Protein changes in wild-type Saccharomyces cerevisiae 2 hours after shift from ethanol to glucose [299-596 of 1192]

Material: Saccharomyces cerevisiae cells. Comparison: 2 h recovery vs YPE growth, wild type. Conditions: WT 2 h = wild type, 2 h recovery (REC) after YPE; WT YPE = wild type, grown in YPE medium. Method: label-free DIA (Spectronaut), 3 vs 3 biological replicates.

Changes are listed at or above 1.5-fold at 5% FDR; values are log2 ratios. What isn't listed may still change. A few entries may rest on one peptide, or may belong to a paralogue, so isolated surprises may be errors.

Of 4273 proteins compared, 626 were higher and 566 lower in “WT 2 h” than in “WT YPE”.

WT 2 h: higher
gene_name	name	log2_ratio	consistent_replicates
LIA1	Deoxyhypusine hydroxylase	+1.1	3/3
YOR283W	Broad-specificity phosphatase YOR283W	+1.1	3/3
HAS1	ATP-dependent RNA helicase HAS1	+1.1	3/3
PXR1	Protein PXR1	+1.1	3/3
ERG11	Lanosterol 14-alpha demethylase CYP51	+1.1	3/3
HXT2	High-affinity glucose transporter HXT2	+1.1	3/3
IPI1	Pre-rRNA-processing protein IPI1	+1.1	3/3
RRP12	Ribosomal RNA-processing protein 12	+1.1	3/3
SPC29	Spindle pole component 29	+1.1	3/3
YDR222W	SVF1-like protein YDR222W	+1.1	3/3
YCR087C-A	UPF0743 protein YCR087C-A	+1.1	3/3
UTP20	U3 small nucleolar RNA-associated protein 20	+1.1	3/3
TSR2	Pre-rRNA-processing protein TSR2	+1.1	3/3
RRP36	rRNA biogenesis protein RRP36	+1.1	3/3
SYO1	Synchronized import protein 1	+1.1	3/3
BIO2	Biotin synthase, mitochondrial	+1.1	3/3
FAF1	Protein FAF1	+1.1	3/3
UTP14	U3 small nucleolar RNA-associated protein 14	+1.1	3/3
TSC10	3-ketodihydrosphingosine reductase TSC10	+1.1	3/3
NOP12	Nucleolar protein 12	+1.1	3/3
ENP2	Ribosome biogenesis protein ENP2	+1.1	3/3
RPL43A/RPL43B	Large ribosomal subunit protein eL43A	+1.1	3/3
IBD2	Protein IBD2	+1.1	3/3
RAD51	DNA repair protein RAD51	+1.1	3/3
HAP1	Heme-responsive zinc finger transcription factor HAP1	+1.1	3/3
KRE6	Beta-glucan synthesis-associated protein KRE6	+1.1	3/3
RPF2	Ribosome biogenesis protein RPF2	+1.1	3/3
DED1	ATP-dependent RNA helicase DED1	+1.1	3/3
ELO2	Fatty acid elongase 2	+1.1	3/3
NCS6	Cytoplasmic tRNA 2-thiolation protein 1	+1.1	3/3
SAP185	SIT4-associating protein SAP185	+1.1	3/3
CHK1	Serine/threonine-protein kinase CHK1	+1.1	3/3
HSL1	Probable serine/threonine-protein kinase HSL1	+1.1	3/3
DOT6	Transcriptional regulatory protein DOT6	+1.1	3/3
URB1	Nucleolar pre-ribosomal-associated protein 1	+1.1	3/3
FDO1	Protein FDO1	+1.1	3/3
YNL058C	Vacuolar membrane protein YNL058C	+1.1	3/3
IMP3	U3 small nucleolar ribonucleoprotein protein IMP3	+1.1	3/3
NOP14	Nucleolar complex protein 14	+1.1	3/3
UGA3	Transcriptional activator protein UGA3	+1.0	3/3
SPB1	27S pre-rRNA (guanosine(2922)-2'-O)-methyltransferase	+1.0	3/3
RLP24	Ribosome biogenesis protein RLP24	+1.0	3/3
UTP23	rRNA-processing protein UTP23	+1.0	3/3
VTS1	RNA-binding protein VTS1	+1.0	3/3
INM1	Inositol monophosphatase 1	+1.0	3/3
ERG1	Squalene epoxidase ERG1	+1.0	3/3
RRP8	25S rRNA (adenine(645)-N(1))-methyltransferase	+1.0	3/3
NOC4	Nucleolar complex protein 4	+1.0	3/3
IPI3	Pre-rRNA-processing protein IPI3	+1.0	3/3
NAN1	NET1-associated nuclear protein 1	+1.0	3/3
URA7	CTP synthase 1	+1.0	3/3
NOP16	Nucleolar protein 16	+1.0	3/3
VRG4	GDP-mannose transporter 1	+1.0	3/3
PWP2	Periodic tryptophan protein 2	+1.0	3/3
UTP6	U3 small nucleolar RNA-associated protein 6	+1.0	3/3
SCW10	Probable family 17 glucosidase SCW10	+1.0	3/3
RPS0A	Small ribosomal subunit protein uS2A	+1.0	3/3
TEA1	TY1 enhancer activator	+1.0	3/3
ROK1	ATP-dependent RNA helicase ROK1	+1.0	3/3
TRM1	tRNA (guanine(26)-N(2))-dimethyltransferase, mitochondrial	+1.0	3/3
LYS4	Homoaconitase, mitochondrial	+1.0	3/3
DSS4	Protein DSS4	+1.0	3/3
POL2	DNA polymerase epsilon catalytic subunit A	+1.0	3/3
RBG1	Ribosome-interacting GTPase 1	+1.0	3/3
UTP8	U3 small nucleolar RNA-associated protein 8	+1.0	3/3
MCD1	Sister chromatid cohesion protein 1	+1.0	3/3
RIX7	Ribosome biogenesis ATPase RIX7	+1.0	3/3
NIP7	60S ribosome subunit biogenesis protein NIP7	+1.0	3/3
DIP2	U3 small nucleolar RNA-associated protein 12	+1.0	3/3
MET10	Sulfite reductase [NADPH] flavoprotein component	+1.0	3/3
RPA135	DNA-directed RNA polymerase I subunit RPA135	+1.0	3/3
TCA17	TRAPP-associated protein TCA17	+1.0	3/3
ARX1	Probable metalloprotease ARX1	+1.0	3/3
PUF6	Pumilio homology domain family member 6	+1.0	3/3
FAP1	FKBP12-associated protein 1	+1.0	3/3
PHO4	Phosphate system positive regulatory protein PHO4	+1.0	3/3
MAE1	NAD-dependent malic enzyme, mitochondrial	+1.0	3/3
BRX1	Ribosome biogenesis protein BRX1	+1.0	3/3
YBR242W	5'-deoxynucleotidase YBR242W	+1.0	3/3
BUL2	Ubiquitin ligase-binding protein BUL2	+1.0	3/3
RIO1	Serine/threonine-protein kinase RIO1	+1.0	3/3
RNR3	Ribonucleoside-diphosphate reductase large chain 2	+1.0	3/3
SET2	Histone-lysine N-methyltransferase, H3 lysine-36 specific	+1.0	3/3
SNU13	13 kDa ribonucleoprotein-associated protein	+1.0	3/3
RNH1	Ribonuclease H	+1.0	3/3
GIP3	GLC7-interacting protein 3	+1.0	3/3
SOF1	Protein SOF1	+1.0	3/3
FAL1	ATP-dependent RNA helicase FAL1	+1.0	3/3
JIP5	WD repeat-containing protein JIP5	+1.0	3/3
NMD3	60S ribosomal export protein NMD3	+1.0	3/3
SEN1	Helicase SEN1	+1.0	3/3
NOP13	Nucleolar protein 13	+1.0	3/3
DUS1	tRNA-dihydrouridine(16/17) synthase [NAD(P)(+)]	+1.0	3/3
DAT1	Oligo(A)/oligo(T)-binding protein	+1.0	3/3
RPL23A/RPL23B	Large ribosomal subunit protein uL14A	+1.0	3/3
NOP56	Nucleolar protein 56	+1.0	3/3
RRP5	rRNA biogenesis protein RRP5	+1.0	3/3
POL5	rDNA transcriptional regulator POL5	+1.0	3/3
NOP7	Pescadillo homolog	+1.0	3/3
KRR1	KRR1 small subunit processome component	+1.0	3/3
VMA16	V-type proton ATPase subunit c''	+1.0	3/3
RRP14	Ribosomal RNA-processing protein 14	+1.0	3/3
CUZ1	CDC48-associated ubiquitin-like/zinc finger protein 1	+0.9	3/3
UTP15	U3 small nucleolar RNA-associated protein 15	+0.9	3/3
SDO1	Ribosome maturation protein SDO1	+0.9	3/3
MDN1	Midasin	+0.9	3/3
ECM16	Probable ATP-dependent RNA helicase DHR1	+0.9	3/3
CIC1	Proteasome-interacting protein CIC1	+0.9	3/3
NOP58	Nucleolar protein 58	+0.9	3/3
SGD1	Suppressor of glycerol defect protein 1	+0.9	3/3
DBP3	ATP-dependent RNA helicase DBP3	+0.9	3/3
BFR2	Protein BFR2	+0.9	3/3
RPL39	Large ribosomal subunit protein eL39	+0.9	3/3
CDC16	Anaphase-promoting complex subunit CDC16	+0.9	3/3
YMR310C	Putative methyltransferase YMR310C	+0.9	3/3
SAT4	Serine/threonine-protein kinase HAL4/SAT4	+0.9	3/3
PRP43	Pre-mRNA-splicing factor ATP-dependent RNA helicase PRP43	+0.9	3/3
AAD16	Putative aryl-alcohol dehydrogenase AAD16	+0.9	2/2
NSR1	Nuclear localization sequence-binding protein	+0.9	3/3
NUG1	Nuclear GTP-binding protein NUG1	+0.9	3/3
UTP9	U3 small nucleolar RNA-associated protein 9	+0.9	3/3
PRI2	DNA primase large subunit	+0.9	3/3
EFG1	rRNA-processing protein EFG1	+0.9	3/3
UTP18	U3 small nucleolar RNA-associated protein 18	+0.9	3/3
RNT1	Ribonuclease 3	+0.9	3/3
GOT1	Protein transport protein GOT1	+0.9	3/3
HEM1	5-aminolevulinate synthase, mitochondrial	+0.9	3/3
FCF2	rRNA-processing protein FCF2	+0.9	3/3
MAK5	ATP-dependent RNA helicase MAK5	+0.9	3/3
GIN4	Serine/threonine-protein kinase GIN4	+0.9	3/3
PDE2	3',5'-cyclic-nucleotide phosphodiesterase 2	+0.9	3/3
MEU1	S-methyl-5'-thioadenosine phosphorylase	+0.9	3/3
NOP15	Ribosome biogenesis protein 15	+0.9	3/3
CLA4	Serine/threonine-protein kinase CLA4	+0.9	3/3
FUN30	ATP-dependent helicase FUN30	+0.9	3/3
LCP5	U3 small nucleolar ribonucleoprotein protein LCP5	+0.9	3/3
VTC1	Vacuolar transporter chaperone complex subunit 1	+0.9	3/3
RIX1	Pre-rRNA-processing protein RIX1	+0.9	3/3
GPD2	Glycerol-3-phosphate dehydrogenase [NAD(+)] 2, mitochondrial	+0.9	3/3
GDA1	Guanosine-diphosphatase	+0.9	3/3
URA1	Dihydroorotate dehydrogenase (fumarate)	+0.9	3/3
YOR1	Oligomycin resistance ATP-dependent permease YOR1	+0.9	3/3
NOP1	rRNA 2'-O-methyltransferase fibrillarin	+0.9	3/3
KIN4	Serine/threonine-protein kinase KIN4	+0.9	3/3
YPK3	Serine/threonine-protein kinase YPK3	+0.9	3/3
ART5	Arrestin-related trafficking adapter 5	+0.9	3/3
MAK21	Ribosome biogenesis protein MAK21	+0.9	3/3
TMA23	Protein TMA23	+0.9	3/3
RPA12	DNA-directed RNA polymerase I subunit RPA12	+0.9	3/3

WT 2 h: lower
gene_name	description	log2_ratio	consistent_replicates
TPS2	Trehalose-phosphatase	-1.0	3/3
ECM19	Protein ECM19	-1.0	3/3
GSY2	Glycogen [starch] synthase isoform 2	-1.0	3/3
IMP2'	Sugar utilization regulatory protein IMP2	-1.0	3/3
TOM6	Mitochondrial import receptor subunit TOM6	-1.0	3/3
CYC1	Cytochrome c isoform 1	-1.0	3/3
PAI3	Protease A inhibitor 3	-1.0	3/3
MDG1	Signal transduction protein MDG1	-1.0	3/3
ATG16	Autophagy protein 16	-1.0	3/3
LSC2	Succinate--CoA ligase [ADP-forming] subunit beta, mitochondrial	-1.0	3/3
FMP45	SUR7 family protein FMP45	-1.0	3/3
IDS2	IME2-dependent-signaling protein	-1.0	3/3
MIA40	Mitochondrial intermembrane space import and assembly protein 40	-1.0	3/3
COQ4	Ubiquinone biosynthesis protein COQ4, mitochondrial	-1.0	3/3
PRX1	Peroxiredoxin PRX1, mitochondrial	-1.0	3/3
ATG38	PtdIns3K complex I subunit atg38	-1.0	3/3
GLC3	1,4-alpha-glucan-branching enzyme	-1.0	3/3
STF1	F(1)-ATPase inhibitor STF1, mitochondrial	-1.0	3/3
DSC3	DSC E3 ubiquitin ligase complex subunit 3	-1.0	3/3
FUM1	Fumarate hydratase, mitochondrial	-1.0	3/3
TMN2	Transmembrane 9 superfamily member 2	-1.0	3/3
YLR278C	Uncharacterized transcriptional regulatory protein YLR278C	-1.0	3/3
PIG2	GSY2-interacting protein PIG2	-1.0	3/3
SDH8	Succinate dehydrogenase assembly factor 4, mitochondrial	-1.0	3/3
CYC7	Cytochrome c isoform 2	-1.0	3/3
GDB1	Glycogen debranching enzyme	-1.0	3/3
YBR255C-A	Uncharacterized protein YBR255C-A	-1.0	3/3
KGD1	2-oxoglutarate dehydrogenase, mitochondrial	-1.0	3/3
MIC12	MICOS complex subunit MIC12	-1.0	3/3
GPH1	Glycogen phosphorylase	-1.0	3/3
GLK1	Glucokinase-1	-1.0	3/3
NDI1	Rotenone-insensitive NADH-ubiquinone oxidoreductase, mitochondrial	-1.0	3/3
ATP3	ATP synthase subunit gamma, mitochondrial	-1.0	3/3
COQ3	Ubiquinone biosynthesis O-methyltransferase, mitochondrial	-1.0	3/3
YAT1	Putative mitochondrial carnitine O-acetyltransferase	-1.0	3/3
MGA1	Protein MGA1	-1.0	3/3
GAD1	Glutamate decarboxylase	-1.0	3/3
MSF1	Phenylalanine--tRNA ligase, mitochondrial	-1.0	3/3
TSL1	Trehalose synthase complex regulatory subunit TSL1	-1.0	3/3
YKL187C	Uncharacterized protein YKL187C	-0.9	3/3
NNK1	Nitrogen network kinase 1	-0.9	3/3
TDA10	Probable ATP-dependent kinase TDA10	-0.9	3/3
MPM1	Mitochondrial peculiar membrane protein 1	-0.9	3/3
RCN2	Regulator of calcineurin 2	-0.9	3/3
GPM2	Phosphoglycerate mutase 2	-0.9	3/3
GGA1	ADP-ribosylation factor-binding protein GGA1	-0.9	3/3
HSP104	Heat shock protein 104	-0.9	3/3
XKS1	Xylulose kinase	-0.9	3/3
PST1	Cell wall mannoprotein PST1	-0.9	3/3
MCR1	NADH-cytochrome b5 reductase 2	-0.9	3/3
YPR127W	Putative pyridoxal reductase	-0.9	3/3
JAC1	J-type co-chaperone JAC1, mitochondrial	-0.9	3/3
PRC1	Carboxypeptidase Y	-0.9	3/3
YBR056W	Uncharacterized glycosyl hydrolase YBR056W	-0.9	3/3
DCS2	Inactive diphosphatase DCS2	-0.9	3/3
GPX1	Glutathione peroxidase-like peroxiredoxin 1	-0.9	3/3
CLD1	Cardiolipin-specific deacylase 1, mitochondrial	-0.9	3/3
PST2	Protoplast secreted protein 2	-0.9	3/3
GUT2	Glycerol-3-phosphate dehydrogenase, mitochondrial	-0.9	3/3
MAM33	Mitochondrial acidic protein MAM33	-0.9	3/3
SDH1	Succinate dehydrogenase [ubiquinone] flavoprotein subunit, mitochondrial	-0.9	3/3
AMS1	Alpha-mannosidase	-0.9	3/3
YPR010C-A	UPF0495 protein YPR010C-A	-0.9	3/3
YMR196W	Uncharacterized protein YMR196W	-0.9	3/3
ECM4	Glutathione S-transferase omega-like 2	-0.9	3/3
VID30	GID complex subunit 1	-0.9	3/3
YSC84	Protein YSC84	-0.9	3/3
HXK1	Hexokinase-1	-0.9	3/3
DSF1/MAN2	Mannitol dehydrogenase DSF1	-0.9	3/3
CBP4	Assembly factor CBP4	-0.9	3/3
APE1	Vacuolar aminopeptidase 1	-0.9	3/3
ATG3	Autophagy-related protein 3	-0.9	3/3
IDH2	Isocitrate dehydrogenase [NAD] subunit 2, mitochondrial	-0.9	3/3
GDH2	NAD-specific glutamate dehydrogenase	-0.9	3/3
GCV1	Aminomethyltransferase, mitochondrial	-0.9	3/3
SHY1	Cytochrome oxidase assembly protein SHY1	-0.9	3/3
YGR127W	Uncharacterized protein YGR127W	-0.9	3/3
MIC60	MICOS complex subunit MIC60	-0.9	3/3
HSP78	Heat shock protein 78, mitochondrial	-0.9	3/3
ALD4	Potassium-activated aldehyde dehydrogenase, mitochondrial	-0.9	3/3
EDC1	Enhancer of mRNA-decapping protein 1	-0.9	3/3
GTT1	Glutathione S-transferase 1	-0.9	3/3
DSE4	Glucan endo-1,3-beta-D-glucosidase 1	-0.9	3/3
RCF1	Respiratory supercomplex factor 1, mitochondrial	-0.9	3/3
YJR149W	Putative nitronate monooxygenase	-0.9	3/3
QCR10	Cytochrome b-c1 complex subunit 10, mitochondrial	-0.9	3/3
ATP15	ATP synthase subunit epsilon, mitochondrial	-0.9	3/3
CYB2	L-lactate dehydrogenase (cytochrome)	-0.9	3/3
ATG34	Autophagy-related protein 34	-0.9	3/3
YOR289W	Uncharacterized protein YOR289W	-0.9	3/3
PRB1	Cerevisin	-0.9	3/3
QCR7	Cytochrome b-c1 complex subunit 7, mitochondrial	-0.9	3/3
YLR345W	Putative 6-phosphofructo-2-kinase/fructose-2,6-bisphosphatase YLR345W	-0.9	3/3
APJ1	J domain-containing protein APJ1	-0.9	3/3
ADH2	Alcohol dehydrogenase 2	-0.9	3/3
CUE2	Endonuclease CUE2	-0.9	3/3
YIL055C	Uncharacterized protein YIL055C	-0.9	3/3
MRP8	Uncharacterized protein MRP8	-0.9	3/3
PUF3	mRNA-binding protein PUF3	-0.9	3/3
COR1	Cytochrome b-c1 complex subunit 1, mitochondrial	-0.9	3/3
QCR2	Cytochrome b-c1 complex subunit 2, mitochondrial	-0.9	3/3
EMP46	Protein EMP46	-0.9	3/3
FMP16	Protein FMP16, mitochondrial	-0.9	3/3
SDH5	Succinate dehydrogenase assembly factor 2, mitochondrial	-0.9	3/3
ATG33	Autophagy-related protein 33	-0.9	3/3
PSP1	Protein PSP1	-0.9	3/3
COX20	Cytochrome c oxidase assembly protein COX20, mitochondrial	-0.9	3/3
GPT2	Glycerol-3-phosphate O-acyltransferase 2	-0.9	3/3
SUC2	Invertase 2	-0.9	3/3
YMR160W	Uncharacterized protein YMR160W	-0.9	3/3
UGA1	4-aminobutyrate aminotransferase	-0.9	3/3
FMC1	ATP synthase assembly factor FMC1, mitochondrial	-0.9	3/3
YGR130C	Uncharacterized protein YGR130C	-0.9	3/3
GTF1	Glutamyl-tRNA(Gln) amidotransferase subunit F, mitochondrial	-0.9	3/3
ARA1	D-arabinose dehydrogenase [NAD(P)+] heavy chain	-0.9	3/3
PYC1	Pyruvate carboxylase 1	-0.9	3/3
YJR096W	Uncharacterized oxidoreductase YJR096W	-0.8	3/3
COX9	Cytochrome c oxidase subunit 9, mitochondrial	-0.8	3/3
ATP17	ATP synthase subunit f, mitochondrial	-0.8	3/3
GSC2	1,3-beta-glucan synthase component GSC2	-0.8	3/3
PEX30	Peroxisomal membrane protein PEX30	-0.8	3/3
NGR1	Negative growth regulatory protein NGR1	-0.8	3/3
TPS1	Alpha,alpha-trehalose-phosphate synthase [UDP-forming] 56 kDa subunit	-0.8	3/3
ATP18	ATP synthase subunit J, mitochondrial	-0.8	3/3
ATP5	ATP synthase subunit 5, mitochondrial	-0.8	3/3
MSW1	Tryptophan--tRNA ligase, mitochondrial	-0.8	3/3
SAF1	SCF-associated factor 1	-0.8	3/3
ATP2	ATP synthase subunit beta, mitochondrial	-0.8	3/3
LSP1	Sphingolipid long chain base-responsive protein LSP1	-0.8	3/3
YNK1	Nucleoside diphosphate kinase	-0.8	3/3
PMC1	Calcium-transporting ATPase 2	-0.8	3/3
GRX1	Glutaredoxin-1	-0.8	3/3
EMI2	Putative glucokinase-2	-0.8	3/3
GSY1	Glycogen [starch] synthase isoform 1	-0.8	3/3
BNA1	3-hydroxyanthranilate 3,4-dioxygenase	-0.8	3/3
ALD2	Aldehyde dehydrogenase [NAD(P)+] 1	-0.8	3/3
PIN3	[PSI+] inducibility protein 3	-0.8	3/3
SWS2	Small ribosomal subunit protein uS13m	-0.8	3/3
CMC2	COX assembly mitochondrial protein 2	-0.8	3/3
TSA2	Peroxiredoxin TSA2	-0.8	3/3
YGR021W	Probable transcriptional regulatory protein HAH1	-0.8	3/3
UBX5	UBX domain-containing protein 5	-0.8	3/3
CYC3	Holocytochrome-c synthase	-0.8	3/3
IRC24	Benzil reductase ((S)-benzoin forming) IRC24	-0.8	3/3
RFS1	Protein RFS1	-0.8	3/3
TUF1	Elongation factor Tu, mitochondrial	-0.8	3/3
HER1	HMG2-induced ER-remodeling protein 1	-0.8	3/3
ATP1	ATP synthase subunit alpha, mitochondrial	-0.8	3/3
TMT1	Trans-aconitate 3-methyltransferase	-0.8	3/3